Transforming growth factor beta-3 proprotein (Tgfb3) in Rattus norvegicus

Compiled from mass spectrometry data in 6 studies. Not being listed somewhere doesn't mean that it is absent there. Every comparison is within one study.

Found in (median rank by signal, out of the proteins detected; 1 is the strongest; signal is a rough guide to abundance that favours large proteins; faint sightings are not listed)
* cardiac fibroblasts [rank 560 of 2800 (1 study)]
* astrocytes [rank 1800 of 3700 (1 study)]
* bone marrow mesenchymal stromal cells [rank 2700 of 7300 (1 study)]
* neurointermediate lobe of pituitary [rank 4700 of 7800 (1 study)]

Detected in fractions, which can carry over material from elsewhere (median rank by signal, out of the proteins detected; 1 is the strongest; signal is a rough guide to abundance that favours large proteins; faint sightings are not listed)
* cultured neuronal cells, culture medium [rank 830 of 2900 (1 study)]

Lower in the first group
* 3 days of differentiation vs undifferentiated myoblasts [membrane-enriched fraction of rat L6 myoblast cell line differentiated into myotubes]: 1.5-fold (n=3)
* 7-day myotubes vs undifferentiated myoblasts [membrane-enriched fraction of rat L6 myoblast cell line differentiated into myotubes]: 2-fold (n=3)

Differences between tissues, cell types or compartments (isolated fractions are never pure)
* cardiac fibroblasts vs cardiomyocytes [Rattus norvegicus]: quantified only in fibroblasts (n=3)